== Fanconi anemia group D2 protein homolog (Fancd2), Mus musculus ==

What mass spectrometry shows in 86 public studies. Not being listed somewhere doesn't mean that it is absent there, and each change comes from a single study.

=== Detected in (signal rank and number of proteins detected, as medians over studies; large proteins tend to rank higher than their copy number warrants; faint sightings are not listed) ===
B cells: rank 1500 of 7500 (1 study)
B16-F10 cells: rank 1600 of 7400 (1 study)
spermatogonia: rank 1900 of 5900 (2 studies, 1500 to 2300)
E0771 cells: rank 2100 of 6000 (1 study)
Th17 cells: rank 2200 of 6000 (1 study)
ML-1 cells: rank 2400 of 7000 (1 study)
Hepa 1-6 cells: rank 2300 of 6100 (2 studies, 2100 to 2500)
testis: rank 2500 of 7200 (3 studies, 280 to 4600)
spermatocytes: rank 2600 of 7000 (1 study)
N9 microglia: rank 2900 of 6300 (1 study)
bone marrow inflammatory monocytes: rank 3000 of 6700 (1 study)
embryonic stem cells: rank 2700 of 5300 (15 studies, middle half 2500 to 3200)
gastruloids: rank 2700 of 5000 (1 study)
Th2 cells: rank 3200 of 7200 (2 studies, 2200 to 4200)
lymph node T cells: rank 3200 of 7000 (1 study)
CD8+ T cells: rank 3200 of 6800 (7 studies, 1900 to 4300)
spleen: rank 3500 of 8100 (3 studies, 2600 to 4500)
cortical GFP-negative cells: rank 2800 of 4700 (1 study)
MH22a cells: rank 3300 of 6300 (1 study)
round spermatids: rank 3300 of 6100 (2 studies, 2900 to 3700)
mIMCD-3 cells: rank 3000 of 5100 (2 studies, 2600 to 3400)
embryonic fibroblasts: rank 3700 of 7100 (2 studies, 2200 to 5100)
cytotoxic T cells: rank 3600 of 6600 (5 studies, 3100 to 4300)
NSC-34 cells: rank 3500 of 6300 (1 study)
iKras PDAC cells: rank 3200 of 5100 (1 study)
anterior presomitic mesoderm: rank 3900 of 7500 (1 study)
NIH-3T3 cells: rank 3800 of 6800 (1 study)
embryo: rank 3500 of 5700 (1 study)
pluripotent stem cells: rank 3900 of 7000 (1 study)
MIN6 cells: rank 4300 of 8300 (1 study)
CD4+ T cells: rank 4100 of 7100 (3 studies, 3600 to 4800)
T cells: rank 4200 of 7400 (1 study)
blood progenitor cells: rank 4600 of 8300 (1 study)
head: rank 3900 of 5800 (1 study)
MutuDC cells: rank 4100 of 6400 (1 study)
somites: rank 4500 of 7500 (1 study)
IMG microglial cells: rank 4700 of 7800 (2 studies, 3900 to 5500)
CGR8 cells: rank 4200 of 6000 (1 study)
posterior presomitic mesoderm: rank 4800 of 7400 (1 study)
hepatoma cells: rank 5700 of 8600 (1 study)

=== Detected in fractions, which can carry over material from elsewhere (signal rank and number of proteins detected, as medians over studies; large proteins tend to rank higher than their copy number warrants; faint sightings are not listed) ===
embryonic stem cells, chromatin: rank 970 of 5700 (2 studies, 940 to 990)
embryonic stem cells, nuclear extract: rank 940 of 3800 (1 study)
epiblast stem cells, chromatin: rank 1200 of 4000 (1 study)
embryonic stem cells, nucleus: rank 1200 of 4200 (1 study)

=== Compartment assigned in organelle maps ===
nuclear chromatin: E14TG2a cells
chromatin: E14TG2a cells

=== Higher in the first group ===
anti-CD40 + IL-4 (40 h) vs naive, in B cells purified from lymph nodes of adult C57BL/6 mice: quantified only in CD40 + IL-4 (n=3)
anti-IgM (40 h) vs naive, in B cells purified from lymph nodes of adult C57BL/6 mice: quantified only in IgM (n=3)
anti-IgM + anti-CD40 (40 h) vs naive, in B cells purified from lymph nodes of adult C57BL/6 mice: quantified only in IgM + CD40 (n=3)
anti-IgM + anti-CD40 + IL-4 (40 h) vs naive, in B cells purified from lymph nodes of adult C57BL/6 mice: quantified only in IgM + CD40 + IL-4 (n=3)
anti-IgM + IL-4 (40 h) vs naive, in B cells purified from lymph nodes of adult C57BL/6 mice: quantified only in IgM + IL-4 (n=3)
CD3/CD28 stimulation for 48 h vs not stimulated, Foxk1 knockout, in CD8+ T cells from wild-type mice: quantified only in KO 48 h (n=4)
CYLD-deficient vs wild-type, day 4 of reprogramming, in mouse embryonic fibroblasts and early iPSC colonies during reprogramming with Yamanaka factors: 1.8-fold (n=3)
72 h of epiblast-like cell induction vs untreated, in mouse embryonic stem cells (E14TG2a) differentiated towards epiblast-like cells: 2-fold (n=4)
epiblast-like stem cells (72 h) vs 2iL ground state, in mouse E14Tg2a embryonic stem cells: 1.6-fold (n=3)
NHWD870 (4 mg/kg, 3 weeks) vs untreated, in testis of six-week-old male C57 mice: 1.5-fold (n=3)

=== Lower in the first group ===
Compound 27 Elovl1 inhibitor (5 days) vs vehicle, in cytoplasmic fraction of bone marrow cells from INR leukemic mice co-cultured with bone marrow endothelial cells: 1.8-fold (n=3)
Compound 27 Elovl1 inhibitor (7 days) vs vehicle, in membrane fraction of bone marrow cells from INR leukemic mice co-cultured with bone marrow endothelial cells: quantified only in 7 d vehicle (n=3)
Ctu1 knockout vs control, both with 50 nM rapamycin, in mouse EPP2 pancreatic cancer cells with doxycycline-induced Cas9: 1.8-fold (n=5)
Elp3 knockout vs control, both with 50 nM rapamycin, in mouse EPP2 pancreatic cancer cells with doxycycline-induced Cas9: 1.9-fold (n=5)
50 nM rapamycin (40 h) vs DMSO in Ctu1 knockout cells, in mouse EPP2 pancreatic cancer cells with doxycycline-induced Cas9: 1.8-fold (n=5)
50 nM rapamycin (40 h) vs DMSO in Elp3 knockout cells, in mouse EPP2 pancreatic cancer cells with doxycycline-induced Cas9: 1.7-fold (n=5)
120 h vs 0 h, in mouse embryonic stem cell-derived gastruloids: 1.5-fold (n=3)
6-AN/Cys@ZIF-8 (24 h) vs untreated, in mouse Hepa1-6 hepatoma cells: 1.6-fold (n=4)
Mycobacterium tuberculosis infection (MOI 5, 24 h) vs uninfected, in J774.2 mouse macrophage cells: 1.7-fold (n=3)
4F mini-oocytes (day 21) vs in vivo fully grown oocytes, in oocyte-like cells (mini-oocytes) induced in culture from mouse embryonic stem cells vs fully grown oocytes collected from ovaries of mice: 2.2-fold (n=3)
8F mini-oocytes (day 21) vs in vivo fully grown oocytes, in oocyte-like cells (mini-oocytes) induced in culture from mouse embryonic stem cells vs fully grown oocytes collected from ovaries of mice: 3-fold (n=3)
CpG vs mock, in MutuDC dendritic cell line from mouse: 6.3-fold (n=3)
LPS vs untreated, in ROSA control knockout cells, in RAW264.7-Dox-Cas9 mouse macrophage cells with Cas9 induced by doxycycline: 3.2-fold (n=3)
4 weeks vs 1 week of age, in spleen of C57BL/6J mice: 2.3-fold (n=10)
fluvastatin pre-treatment vs none, both LPS + IL-4 in normal medium, in splenic B cells from adult C57BL/6J mice: 3.6-fold (n=4)

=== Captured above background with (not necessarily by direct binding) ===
EdU pulse-chase (2 h) vs DMSO control with 2 h chase, in streptavidin pull-downs of EdU-labelled DNA-bound proteins from murine polyomavirus-infected C57 mouse embryonic fibroblasts: quantified only in Chase EdU (n=5)

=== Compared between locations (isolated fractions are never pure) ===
Lgr5-high cells vs Lgr5-low cells, in Mus musculus: 3.4-fold lower (n=12)

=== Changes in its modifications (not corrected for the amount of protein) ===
S10 phosphorylation (Q80V62): 4OHT induction of cRAF-ErT2 (2 h) vs non-induced, both with DMSO, in Erk1-knockout, Erk2-null mouse embryonic stem cells expressing analogue-sensitive Erk2 Q103A and inducible cRAF-ErT2: 2.4-fold higher (n=3)
S10 phosphorylation (Q80V62): day 3 vs day 1 after plating, Erk1 R84H, in mouse NIH3T3 cell clones stably expressing human Erk1: 2.3-fold lower (n=3)
S10 phosphorylation (Q80V62): BVD-523 vs no inhibitor, Erk1 R84S, day 3, in mouse NIH3T3 cell clones stably expressing human Erk1: 2.4-fold lower (n=3)
S10 phosphorylation (Q80V62): Fgfr2 lacking exon 18 overexpression vs GFP, in mouse NMuMG mammary epithelial cells stably expressing the indicated construct: 1.8-fold lower (n=4)